MTHFD1 (C-1-tetrahydrofolate synthase, cytoplasmic) in Macaca mulatta

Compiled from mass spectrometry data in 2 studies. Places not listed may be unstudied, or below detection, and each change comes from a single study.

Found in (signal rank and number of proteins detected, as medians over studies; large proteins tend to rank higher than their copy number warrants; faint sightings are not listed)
* kidney | rank 290 of 5900 (1 study)
* thymus | rank 340 of 6800 (1 study)
* adrenal gland | rank 640 of 7100 (1 study)
* pituitary gland | rank 670 of 7200 (1 study)
* stomach | rank 650 of 6600 (1 study)
* duodenum | rank 630 of 5900 (1 study)
* pancreas | rank 610 of 5300 (1 study)
* cecum | rank 740 of 6500 (1 study)
* ileocecum | rank 660 of 5300 (1 study)
* carotid artery | rank 660 of 4500 (1 study)
* hypothalamus | rank 830 of 6100 (1 study)
* aortic arch | rank 760 of 4800 (1 study)
* spleen | rank 880 of 6400 (1 study)
* lung | rank 880 of 6200 (1 study)
* thyroid gland | rank 870 of 5000 (1 study)
* supramarginal gyrus | rank 1100 of 6200 (1 study)
* superior temporal gyrus | rank 1100 of 6000 (1 study)
* fallopian tube | rank 1100 of 6400 (1 study)
* hippocampus | rank 1100 of 5800 (1 study)
* femoral vein | rank 820 of 3300 (1 study)
* skin of back | rank 1100 of 5300 (1 study)
* frontal pole | rank 1200 of 6000 (1 study)
* facial skin | rank 910 of 3400 (1 study)
* skeletal muscle | rank 720 of 2000 (1 study)
* uterus | rank 1200 of 4800 (1 study)
* ovary | rank 1100 of 4400 (1 study)
* femoral artery | rank 1100 of 3500 (1 study)
* heart | rank 1300 of 3300 (1 study)
* entorhinal cortex | rank 840 of 1300 (1 study)